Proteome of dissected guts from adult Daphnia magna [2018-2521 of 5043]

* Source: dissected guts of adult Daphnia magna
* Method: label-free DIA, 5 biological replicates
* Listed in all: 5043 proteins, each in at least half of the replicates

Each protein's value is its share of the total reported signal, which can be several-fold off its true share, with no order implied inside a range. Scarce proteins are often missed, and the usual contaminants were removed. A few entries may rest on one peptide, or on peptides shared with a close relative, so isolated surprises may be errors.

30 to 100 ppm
APZ42_001403 (Uncharacterized protein); APZ42_001518 (Long-chain-fatty-acid--CoA ligase); APZ42_001569 (VWFD domain-containing protein); APZ42_001974 (P-type domain-containing protein); APZ42_002198 (Bucentaur); APZ42_002982 (Oxysterol-binding protein); APZ42_004124 (Putative Lactosylceramide 4-alpha-galactosyltransferase); APZ42_004430 (Uncharacterized protein); APZ42_005107 (Alanyl-tRNA synthetase); APZ42_005742 (Uncharacterized protein); APZ42_007551 (Protein kinase domain-containing protein); APZ42_007746 (Protein kinase domain-containing protein); APZ42_007793 (Licorne); APZ42_008911 (Ubiquitin fusion degradation protein 1); APZ42_009536 (Electron transfer flavoprotein-ubiquinone oxidoreductase); APZ42_011039 (Ran GTPase-activating protein); APZ42_011124 (Myelin P2 protein); APZ42_011328 (Tubulin alpha chain); APZ42_011337 (Tumor suppressor protein 101); APZ42_011354 (Ubiquinone biosynthesis O-methyltransferase, mitochondrial); APZ42_011482 (N-acetyltransferase domain-containing protein); APZ42_011505 (Regulator of nonsense transcripts); APZ42_011525 (Sedoheptulokinase); APZ42_011575 (C11.1); APZ42_011583 (Serine Protease K12H4.7).
APZ42_011588 (Presequence protease, mitochondrial); APZ42_011645 (1-phosphatidylinositol 4,5-bisphosphate phosphodiesterase); APZ42_011672 (Endoplasmic reticulum metallopeptidase 1); APZ42_011682 (Serine hydrolase-like protein); APZ42_011684 (cAMP-dependent protein kinase type II regulatory subunit); APZ42_011711 (Purity of essence protein); APZ42_011716 (Glycerophosphocholine phosphodiesterase GPCPD1); APZ42_011721 (Elongation of very long chain fatty acids protein); APZ42_011725 (Sphingosine kinase); APZ42_011760 (Dual adapter for phosphotyrosine and 3-phosphotyrosine and 3-phosphoinositide); APZ42_011763 (Stromal interaction molecule); APZ42_011808 (Inositol-1-monophosphatase); APZ42_011847 (ADP-ribosylation factor GTPase-activating protein); APZ42_012135 (XK-related protein); APZ42_012244 (Renalase); APZ42_012245 (Peroxisomal membrane protein 11C); APZ42_012256 (Uncharacterized protein); APZ42_012271 (Serine-threonine kinase receptor-associated protein); APZ42_012420 (Ras-related protein Rab-8A); APZ42_012422 (Putative Niemann-Pick C1 protein); APZ42_012476 (Prolyl endopeptidase); APZ42_012845 (Isobutyryl-CoA dehydrogenase, mitochondrial); APZ42_012906 (RNA helicase); APZ42_012979 (Reverse transcriptase domain-containing protein); APZ42_013171 (ABC protein, subfamily ABCF).
APZ42_013225 (Tubulin-folding cofactor B); APZ42_013272 (ATP-binding cassette sub-family F member 3); APZ42_013550 (Ran-binding protein 17); APZ42_013604 (DNA-directed RNA polymerase I subunit RPA43); APZ42_013654 (AP complex subunit sigma); APZ42_013662 (Glucosylceramidase); APZ42_013794 (5'-3' exoribonuclease); APZ42_013832 (Sodium/hydrogen exchanger); APZ42_013948 (AIG1-type G domain-containing protein); APZ42_013949 (GTPase IMAP family member); APZ42_014063 (Uncharacterized protein); APZ42_014109 (Methylcrotonoyl-CoA carboxylase beta chain, mitochondrial); APZ42_014202 (BTB domain-containing protein); APZ42_014250 (Calcium signal-modulating cyclophilin ligand); APZ42_014288 (Cytokine receptor); APZ42_014310 (Dihydrofolate reductase); APZ42_014660 (L-2-hydroxyglutarate dehydrogenase); APZ42_014728 (Putative STE20/SPS1-related proline-alanine-rich protein kinase); APZ42_014754 (Transcription initiation factor IIA subunit); APZ42_014826 (Myosin-2); APZ42_014856 (Diphthine methyl ester synthase); APZ42_014910 (Carbonic anhydrase); APZ42_014947 (Pre-mRNA-splicing factor SYF1); APZ42_015058 (Putative Niemann-pick type C protein); APZ42_015073 (Flightin).
APZ42_015077 (Nuclear pore protein); APZ42_015078 (Septin); APZ42_015118 (Ras-related protein Rab-39B); APZ42_015140 (Putative Eukaryotic translation initiation factor 4 gamma 2); APZ42_015168 (Exosome complex exonuclease rrp46); APZ42_015261 (Transmembrane protein 256); APZ42_015301 (Uncharacterized protein); APZ42_015307 (G protein-coupled receptor kinase); APZ42_015345 (Charged multivesicular body protein 4B); APZ42_015353 (Uncharacterized protein); APZ42_015380 (tRNA (cytosine(34)-C(5))-methyltransferase); APZ42_015465 (Carboxypeptidase A5); APZ42_015469 (Uncharacterized protein); APZ42_015597 (Serine-threonine kinase receptor-associated protein); APZ42_015613 (Putative Kelch domain-containing protein 2); APZ42_015615 (UDP-N-acetylglucosamine transporter); APZ42_015619 (cwf21 domain-containing protein); APZ42_015724 (AP-3 complex subunit beta); APZ42_015787 (Ubiquitin-conjugating enzyme E2 R1); APZ42_015830 (Syntenin-1); APZ42_015834 (Ubiquitin-conjugating enzyme E2 G1); APZ42_015850 (Platelet-derived growth factor C-like protein); APZ42_015879 (Elongation factor 1-alpha); APZ42_015896 (WD repeat-containing protein 53); APZ42_015929 (Type I protein arginine methyltransferase).
APZ42_015978 (Acyl-CoA dehydrogenase family member 11); APZ42_016048 (Inositol monophosphatase); APZ42_016108 (Neutral sphingomyelinase); APZ42_016113 (Serine threonine-protein kinase); APZ42_016115 (Calcium/calmodulin-dependent protein kinase kinase); APZ42_016153 (Charged multivesicular body protein 2B); APZ42_016162 (Coiled-coil domain-containing protein 58); APZ42_016244 (SECA_MOTOR_DEAD domain-containing protein); APZ42_016254 (Laminin subunit beta-1); APZ42_016318 (TP53-regulated inhibitor of apoptosis 1); APZ42_016403 (Proteasome assembly chaperone 2); APZ42_016443 (Golgi-specific brefeldin A-resistance guanine nucleotide exchange factor 1); APZ42_016494 (UBX domain-containing protein); APZ42_016504 (F-box only protein 2); APZ42_016520 (Cysteine dioxygenase); APZ42_016634 (Peptidyl-prolyl cis-trans isomerase); APZ42_016654 (Non-specific serine/threonine protein kinase); APZ42_016659 (U2 snRNP auxiliary factor large subunit); APZ42_016707 (Dynamin-binding protein); APZ42_016795 (Coiled-coil domain-containing protein 72 homolog); APZ42_016804 (D-aspartate oxidase); APZ42_016872 (Putative 5'-AMP-activated protein kinase subunit gamma-2); APZ42_017015 (Kynurenine/alpha-aminoadipate aminotransferase, mitochondrial); APZ42_017136 (Protein SGT1); APZ42_017146 (Uncharacterized protein).
APZ42_017154 (Uncharacterized protein); APZ42_017280 (Sulfotransferase sult); APZ42_017359 (Putative Neurexin IV); APZ42_017386 (PPPDE domain-containing protein); APZ42_017521 (Rho GTPase-activating protein 92B); APZ42_017602 (Choline-specific glycerophosphodiester phosphodiesterase); APZ42_017650 (Histone-binding protein Caf1); APZ42_017655 (RPB6 homolog); APZ42_017792 (Putative Caspase Dronc); APZ42_017876 (FAD-dependent oxidoreductase domain-containing protein); APZ42_017958 (Nucleoprotein TPR); APZ42_018067 (LRRCT domain-containing protein); APZ42_018093 (RNA helicase); APZ42_018105 (Aminoacylase-1); APZ42_018138 (Ragulator complex protein LAMTOR2); APZ42_018369 (LBR_tudor domain-containing protein); APZ42_018569 (Uncharacterized protein); APZ42_018598 (LIM domain-containing protein); APZ42_018668 (Putative Luc7 protein 3); APZ42_018750 (DNA primase small subunit); APZ42_018838 (Density-regulated protein); APZ42_018913 (Inositol-3-phosphate synthase); APZ42_018993 (N4-beta-N-acetylglucosaminyl-L-asparaginase); APZ42_019004 (Poly [ADP-ribose] polymerase); APZ42_019023 (Epsilon-trimethyllysine 2-oxoglutarate dioxygenase).
APZ42_019140 (Paxillin); APZ42_019292 (Alphabet); APZ42_019365 (Serologically defined colon cancer antigen 1); APZ42_019439 (Dynamin-like 120 kDa protein, form S1); APZ42_019728 (Non-specific serine/threonine protein kinase); APZ42_019741 (Jonah 65Aiv); APZ42_019807 (Ethanol sensitive with low memory); APZ42_019851 (Aldehyde dehydrogenase family 16 member A1); APZ42_019900 (ATP-dependent dihydroxyacetone kinase); APZ42_019901 (Synaptotagmin 2 variant 2-like protein); APZ42_020014 (Spermine synthase); APZ42_020155 (Small nuclear ribonucleoprotein E); APZ42_020156 (Protein kinase domain-containing protein); APZ42_020214 (Uncharacterized protein); APZ42_020289 (D-dopachrome decarboxylase); APZ42_020501 (UBX domain-containing protein); APZ42_020650 (Transmembrane 9 superfamily member); APZ42_020816 (UPF0585 protein); APZ42_021092 (ARF GTPase-activating protein GIT2); APZ42_021099 (Polyhydroxybutyrate depolymerase); APZ42_021170 (Putative PIN2/TERF1-interacting telomerase inhibitor 1); APZ42_021580 (Putative FUN14 domain-containing protein 1); APZ42_021648 (Putative Secreted protein); APZ42_021712 (OHCU_decarbox domain-containing protein); APZ42_021741 (SWI/SNF complex subunit SMARCC1).
APZ42_021780 (N(4)-(beta-N-acetylglucosaminyl)-L-asparaginase); APZ42_021808 (Ribosome biogenesis protein BRX1 homolog); APZ42_021840 (Cytochrome b-c1 complex subunit 10); APZ42_022053 (Intron-binding protein aquarius); APZ42_022190 (UBC core domain-containing protein); APZ42_022227 (Nuclear pore complex protein Nup96); APZ42_022233 (Oxysterol-binding protein); APZ42_022329 (Ferritin); APZ42_022370 (Formin protein); APZ42_022572 (Putative Ribosome biogenesis protein RLP24); APZ42_022576 (Dynactin subunit 5); APZ42_022612 (5'-nucleotidase); APZ42_022641 (BTB domain-containing protein); APZ42_022733 (Glutaryl-CoA dehydrogenase, mitochondrial); APZ42_022740 (Short/branched chain specific acyl-CoA dehydrogenase); APZ42_022850 (Protein arginine N-methyltransferase); APZ42_022857 (WD repeat-containing protein); APZ42_022862 (Mitochondrial carrier 2); APZ42_022941 (Serine/threonine-protein phosphatase 2A activator); APZ42_022982 (FAS-associated factor 2-B); APZ42_023351 (Aminoacyl-tRNA hydrolase); APZ42_023746 (Glutaminase); APZ42_023823 (Ubiquinone biosynthesis protein); APZ42_023839 (Serologically defined colon cancer antigen 1); APZ42_023869 (Acyl-CoA-binding domain-containing protein 7).
APZ42_023955 (Fanconi anemia group D2 protein); APZ42_024009 (Transcription initiation factor TFIID 150 kDa subunit); APZ42_024014 (N-acetylglucosamine-6-phosphate deacetylase); APZ42_024070 (Rhomboid-related protein 2); APZ42_024426 (Myelin expression factor); APZ42_024671 (Splicing factor 3A subunit); APZ42_024781 (Ras-related protein Rab-14); APZ42_025038 (5-demethoxyubiquinone hydroxylase, mitochondrial); APZ42_025288 (Transportin-1); APZ42_025305 (HBS1-like protein); APZ42_025333 (Uncharacterized protein); APZ42_025443 (4-coumarate--CoA ligase 3-like protein); APZ42_025519 (5-hydroxyisourate hydrolase); APZ42_025710 (OCIA domain-containing protein 1); APZ42_025807 (Vacuolar protein sorting-associated protein 29); APZ42_025856 (Tox-SGS domain-containing protein); APZ42_025993 (Reverse transcriptase domain-containing protein); APZ42_026049 (Pre-mRNA-processing factor 17); APZ42_026180 (Nucleoporin 37kD); APZ42_026388 (Serine/threonine-protein phosphatase); APZ42_026440 (Peptidyl-prolyl cis-trans isomerase); APZ42_026471 (Serine threonine-protein kinase); APZ42_026611 (Zinc transporter ZIP11); APZ42_026670 (Cystatin-like protein); APZ42_026767 (Nicastrin).
APZ42_026850 (Cleavage stimulation factor 64 kDa subunit); APZ42_027043 (Deoxyribonuclease i); APZ42_027045 (Inorganic phosphate cotransporter); APZ42_027245 (Putative Ubiquitin carboxyl-terminal hydrolase 10); APZ42_027286 (Lipopolysaccharide-responsive and beige anchor protein); APZ42_027295 (Saccharopine dehydrogenase oxidoreductase); APZ42_027297 (Adhesion G protein-coupled receptor L4); APZ42_027433 (Gata transcription factor gatad); APZ42_027673 (Serine threonine-protein kinase); APZ42_028025 (Alanine--glyoxylate aminotransferase); APZ42_028035 (Lethal giant larvae protein); APZ42_028087 (Uncharacterized protein); APZ42_028233 (HECT-type E3 ubiquitin transferase); APZ42_028367 (HECT domain-containing protein); APZ42_028386 (D-aspartate oxidase); APZ42_028516 (Uncharacterized protein); APZ42_028525 (3'-phosphoadenosine-5'-phosphosulfate synthase); APZ42_028742 (General vesicular transport factor p115); APZ42_028784 (Vesicular integral-membrane protein VIP36); APZ42_029100 (Dynactin subunit 3); APZ42_029208 (Signal transducing adapter molecule 1); APZ42_029241 (Radical S-adenosyl methionine and flavodoxin domain-containing protein 1); APZ42_029427 (Transcription elongation factor SPT5); APZ42_030072 (Putative 4-coumarate--CoA ligase 3); APZ42_030196 (VWFD domain-containing protein).
APZ42_030251 (Kinesin-like protein); APZ42_030266 (Serine/threonine-protein phosphatase PGAM5, mitochondrial); APZ42_030440 (Ras association domain-containing protein); APZ42_030474 (Alpha-mannosidase); APZ42_030565 (LIM domain and actin-binding protein); APZ42_030649 (Low-density lipoprotein receptor relative with 11 ligand-binding repeats); APZ42_030650 (Fascilin 2-like protein); APZ42_030708 (Geranylgeranyl pyrophosphate synthase); APZ42_030745 (Ubiquitin-conjugating enzyme E2 H); APZ42_030759 (DOMON domain-containing protein); APZ42_030799 (Xylose isomerase); APZ42_030947 (Failed axon connections); APZ42_030963 (Bis(5'-adenosyl)-triphosphatase ENPP4); APZ42_031072 (Guanine nucleotide-binding protein 1); APZ42_031727 (Vacuolar protein sorting-associated protein 13A); APZ42_031956 (WD repeat-containing protein 55 homolog); APZ42_032183 (AP2-associated protein kinase); APZ42_032457 (Glucosyl/glucuronosyl transferases); APZ42_032512 (Leucine-rich repeat-containing protein 59); APZ42_032556 (Serine Protease inhibitor dipetalogastin-like protein); APZ42_032600 (28S ribosomal protein S36, mitochondrial); APZ42_032634 (WD repeat-containing protein 55 homolog); APZ42_032645 (Exosome complex component RRP45); APZ42_032772 (Putative Nuclear receptor subfamily 4 group A member 3); APZ42_032779 (WD repeat-containing protein 36).
APZ42_033012 (Protein O-GlcNAc transferase); APZ42_033082 (RZ-type domain-containing protein); APZ42_033255 (Myosin-Va); APZ42_033272 (Venom allergen 5); APZ42_033290 (Alpha-1,4-N-acetylglucosaminyltransferase); APZ42_033471 (Guanine nucleotide-binding protein 3); APZ42_033472 (Bicaudal D); APZ42_033652 (Growth hormone-inducible transmembrane protein); APZ42_033661 (Pyridoxal-dependent decarboxylase domain-containing protein); APZ42_033665 (Putative rRNA-processing protein EBP2); APZ42_033776 (Protein kinase domain-containing protein); APZ42_033981 (Protein jagunal); APZ42_034043 (Superoxide dismutase); APZ42_034089 (Beta-1,4-galactosyltransferase); APZ42_034171 (Cdc42-interacting protein 4); APZ42_034305 (Peptide transporter family 1); APZ42_034377 (Multidrug resistance protein 4); APZ42_034380 (F-box/WD repeat-containing protein TBL1XR1); APZ42_034386 (Double-strand break repair protein); APZ42_034388 (ATP-binding cassette sub-family C member 11); APZ42_034391 (RAP domain-containing protein); APZ42_034444 (Dimer_Tnp_hAT domain-containing protein); APZ42_034515 (DNA repair protein RAD50); EOG090X017X (PRP6 homolog); EOG090X01OH (protein O-GlcNAcase).
EOG090X01R1 (Crooked neck protein); EOG090X02BW (EOG090X02BW); EOG090X02QX (Nucleolar GTP-binding protein 1); EOG090X03KK (Alpha-(1,6)-fucosyltransferase); EOG090X03UT (EOG090X03UT); EOG090X04VI (EOG090X04VI); EOG090X06TU (Zinc finger protein ZPR1); EOG090X07AW (EOG090X07AW); EOG090X07B6 (Decapping protein 1); EOG090X085T (EOG090X085T); EOG090X08PK (Protein farnesyltransferase/geranylgeranyltransferase type-1 subunit alpha); EOG090X08T4 (COP9 signalosome complex subunit 6); EOG090X09D3 (EOG090X09D3); EOG090X09ZA (EOG090X09ZA); EOG090X0C5N (Splicing factor 3A subunit 2); EOG090X0CGE (ER membrane protein complex subunit 2); EOG090X0ESN (Protein lin-7 homolog); EOG090X0GY7 (EOG090X0GY7); EOG090X0J63 (Coiled-coil domain-containing protein); EOG090X0KAD (28S ribosomal protein S16); EOG090X0LTV (Multifunctional methyltransferase subunit TRM112-like protein); EOG090X0O5J (EOG090X0O5J); EOG090X0OUK (Ubiquitin-like protein 5); EOG090X0PCK (DNA-directed RNA polymerases I, II, and III subunit RPABC5); LSM8 (U6 snRNA-associated Sm-like protein LSm8).
Pgi (Glucose-6-phosphate isomerase).

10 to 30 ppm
APZ42_000771 (Ubiquitin fusion degradation protein 1); APZ42_000930 (Nuclear pore complex protein Nup155); APZ42_003320 (Putative Huntingtin-interacting protein 1); APZ42_003414 (Calcium-binding mitochondrial carrier protein Aralar1); APZ42_003474 (Endo/exonuclease/phosphatase domain-containing protein); APZ42_003640 (Cation-transporting ATPase); APZ42_004347 (Protein kinase domain-containing protein); APZ42_006466 (CUB domain-containing protein); APZ42_006761 (Putative Zinc carboxypeptidase A 1); APZ42_007869 (Vitellogenin domain-containing protein); APZ42_008239 (Programmed cell death 6-interacting protein); APZ42_008709 (Uncharacterized protein); APZ42_011206 (Asp_Arg_Hydrox domain-containing protein); APZ42_011461 (Uncharacterized protein); APZ42_011543 (FACT complex subunit); APZ42_011579 (80 kDa nuclear cap-binding protein); APZ42_011667 (Methionine aminopeptidase 2); APZ42_011762 (Putative Serine/threonine-protein phosphatase 4 regulatory subunit 1).
APZ42_011764 (Pre-mRNA-processing factor 31); APZ42_011848 (Inosine triphosphate pyrophosphatase); APZ42_012084 (Acetyl-CoA carboxylase); APZ42_012164 (Guanosine-3',5'-bis(Diphosphate) 3'-pyrophosphohydrolase MESH1); APZ42_012381 (RING-type E3 ubiquitin transferase); APZ42_012975 (Ubiquitin conjugation factor E4 A); APZ42_013206 (ATP-dependent Zinc metalloprotease YME1); APZ42_013591 (Peroxisomal assembly protein PEX3); APZ42_013609 (Diamine acetyltransferase 2); APZ42_013801 (GILT protein C02D5.2); APZ42_014424 (Lysyl oxidase protein 4); APZ42_014452 (Tyrosine-protein phosphatase non-receptor type); APZ42_014476 (F-actin monooxygenase); APZ42_014562 (26S proteasome non-ATPase regulatory subunit 9); APZ42_015145 (Striatin-3); APZ42_015156 (Pyridine nucleotide-disulfide oxidoreductase domain-containing protein 2); APZ42_015272 (Trans-Golgi network integral membrane 2-like protein); APZ42_015421 (Putative rRNA methyltransferase).
APZ42_015426 (Surfeit locus protein 6); APZ42_015688 (C11.1); APZ42_015828 (Cis,cis-muconate transport protein); APZ42_015947 (CUB domain-containing protein); APZ42_016044 (ATP-dependent RNA helicase DDX1); APZ42_016095 (Tyrosine-protein kinase); APZ42_016307 (Non-specific serine/threonine protein kinase); APZ42_016660 (RNA-binding protein); APZ42_016907 (A disintegrin and metalloproteinase with thrombospondin motifs 8); APZ42_016943 (Lysosomal alpha-glucosidase); APZ42_017153 (Ubiquitinyl hydrolase 1); APZ42_017164 (C1q domain-containing protein); APZ42_017188 (Sulfotransferase 1C2); APZ42_017261 (Cullin-4B); APZ42_017450 (eIF-2B GDP-GTP exchange factor subunit alpha); APZ42_017732 (Cyclin dependent kinase 5); APZ42_017733 (Na/Ca-exchange protein); APZ42_017837 (Arrestin domain-containing protein).
APZ42_018104 (Nucleoporin NUP53); APZ42_018146 (Serine hydrolase); APZ42_018156 (Uncharacterized protein); APZ42_018197 (Membrane glycoprotein lig-1); APZ42_018315 (Transmembrane protein 62); APZ42_018367 (Apolipoprotein L3); APZ42_018368 (Uncharacterized protein); APZ42_018567 (Multiple coagulation factor deficiency protein 2); APZ42_018656 (Putative Pyroglutamyl-peptidase 1 pyroglutamyl-peptidase I pyrrolidone-carboxylate peptidase pgp-I pyroglutamyl aminopeptidase I PAP-I); APZ42_018784 (Protein RRP5); APZ42_018832 (WD repeat-containing protein); APZ42_018952 (Division abnormally delayed protein); APZ42_019072 (SAM50-like protein); APZ42_019236 (28S ribosomal protein S22); APZ42_019642 (Vitellogenin-1); APZ42_019859 (Ubiquitin-like modifier-activating enzyme ATG7); APZ42_019870 (Lap4,-like protein); APZ42_019924 (Type VII secretion system protein EssD-like domain-containing protein).
APZ42_020121 (Methyltransf_21 domain-containing protein); APZ42_020345 (Constitutive coactivator of PPAR-gamma protein 1); APZ42_020704 (Charged multivesicular body protein); APZ42_020745 (Thyroid receptor-interacting protein 6); APZ42_021401 (2-amino-3-carboxymuconate-6-semialdehyde decarboxylase); APZ42_021403 (Protein Ester hydrolase); APZ42_021588 (Elongation factor Ts, mitochondrial); APZ42_021703 (Transmembrane protein 50B); APZ42_022012 (mRNA export factor); APZ42_022409 (Nuclear pore complex protein Nup133); APZ42_022564 (Glutamate-rich WD repeat-containing protein); APZ42_022588 (Copper homeostasis protein cutC homolog); APZ42_022630 (S5A_REDUCTASE domain-containing protein); APZ42_022861 (Second mitotic wave missing); APZ42_023198 (MFS domain-containing protein); APZ42_023232 (Uncharacterized protein); APZ42_023441 (Translation initiation factor eIF-2B subunit gamma); APZ42_023449 (Testis-expressed sequence 264 protein).
APZ42_023677 (Zinc finger CCCH domain-containing-like protein); APZ42_023682 (Trehalase); APZ42_023753 (Mitoferrin-1); APZ42_023826 (Leucine-rich repeat-containing protein); APZ42_023865 (Dihydrolipoamide acetyltransferase component of pyruvate dehydrogenase complex); APZ42_023866 (Ubiquitin carboxyl-terminal hydrolase); APZ42_023903 (Dynactin subunit 1); APZ42_024063 (Putative TAR DNA-binding protein 43); APZ42_024107 (Dynein light intermediate chain); APZ42_024123 (Uncharacterized protein); APZ42_024212 (Failed axon connections); APZ42_024503 (Ras-related C3 botulinum toxin substrate); APZ42_024542 (Actin 6A-like protein); APZ42_024578 (Acyl-CoA synthetase family member); APZ42_024651 (Putative Tyrosine-protein phosphatase non-receptor type 1); APZ42_024782 (ATPase family AAA domain-containing protein 1-A); APZ42_024806 (Protein EFR3 B); APZ42_024812 (Cyanophycinase).
APZ42_025446 (NAD(P)(+)--arginine ADP-ribosyltransferase); APZ42_025668 (Putative Neurabin-1); APZ42_025707 (Diaphanous); APZ42_025988 (Poly(U)-binding-splicing factor PUF60); APZ42_025994 (Organic cation transporter protein); APZ42_026192 (Nuclear protein localization protein 4); APZ42_026323 (ATP-binding cassette sub-family B member 6, mitochondrial); APZ42_026528 (Ceramide synthase 2); APZ42_026546 (FHA domain-containing protein); APZ42_026819 (Molybdopterin molybdenumtransferase); APZ42_026864 (28S ribosomal protein S27); APZ42_026937 (Ubiquitin-fold modifier 1); APZ42_026972 (C-Jun-amino-terminal kinase-interacting protein 3); APZ42_027020 (Cold shock domain-containing protein); APZ42_027104 (Uncharacterized protein); APZ42_027388 (ATP-dependent (S)-NAD(P)H-hydrate dehydratase); APZ42_027674 (Transcription elongation factor S-II); APZ42_028255 (DNA-directed RNA polymerases I).
APZ42_028260 (28S ribosomal protein S23, mitochondrial); APZ42_028387 (Major facilitator superfamily domain-containing protein 5); APZ42_028682 (Phosphoinositide 5-phosphatase); APZ42_029094 (Uncharacterized protein); APZ42_029335 (Integrin alpha-PS2); APZ42_029340 (Protein unc-45 homolog B); APZ42_029678 (Cytoplasmic FMR1-interacting protein 2); APZ42_029831 (Long-chain-fatty-acid--CoA ligase 3); APZ42_030003 (Putative Cation-transporting ATPase); APZ42_030168 (Putative DNA polymerase epsilon subunit 3); APZ42_030373 (Ferroxidase); APZ42_030445 (Longevity assurance factor 1 lag1); APZ42_030584 (Ensconsin); APZ42_030679 (RRM domain-containing protein); APZ42_030957 (alpha-1,2-Mannosidase); APZ42_030962 (Cyclin-Q); APZ42_031212 (PERQ amino acid-rich with GYF domain-containing protein); APZ42_031401 (Uncharacterized protein).
APZ42_031630 (Uncharacterized protein); APZ42_031979 (Endothelin-converting enzyme); APZ42_032025 (Ribosome biogenesis protein WDR12); APZ42_032138 (E3 ISG15--protein ligase HERC5); APZ42_032377 (Uncharacterized protein); APZ42_032448 (Uncharacterized protein); APZ42_032654 (Uncharacterized protein); APZ42_032738 (N-alpha-acetyltransferase); APZ42_032860 (Putative Pancreatic lipase-related protein 2); APZ42_033256 (Putative Rho guanine nucleotide exchange factor 7); APZ42_033489 (Cytochrome c oxidase assembly protein COX20, mitochondrial); APZ42_033594 (Paralyzed arrest AT two-FolD protein 6); APZ42_033705 (Reticulon-4-interacting protein 1, mitochondrial); APZ42_033738 (Glycerol kinase 5); APZ42_033772 (Putative Paxillin); APZ42_034018 (Alpha-dystroglycan); APZ42_034099 (NADH dehydrogenase [ubiquinone] 1 alpha subcomplex assembly factor 4); APZ42_034379 (DNA helicase).
APZ42_034476 (Putative Dis3); EOG090X04DO (COP9 signalosome complex subunit 2); EOG090X05E6 (Pescadillo homolog); EOG090X05H4 (Vacuolar protein sorting-associated protein 26); EOG090X06E3 (EOG090X06E3); EOG090X08AZ (EOG090X08AZ); EOG090X08VX (F-actin-capping protein subunit alpha); EOG090X09UC (EOG090X09UC); EOG090X0AAB (tRNA (adenine(58)-N(1))-methyltransferase non-catalytic subunit TRM6); EOG090X0B72 (ER membrane protein complex subunit 3); EOG090X0BLH (Ribosome biogenesis protein NSA2 homolog); EOG090X0GNX (ER membrane protein complex subunit 4); EOG090X0GPG (EOG090X0GPG); EOG090X0I48 (Dynactin subunit 6); EOG090X0MSH (Mitochondrial import inner membrane translocase subunit); EOG090X0N9E (DDRGK domain-containing protein 1).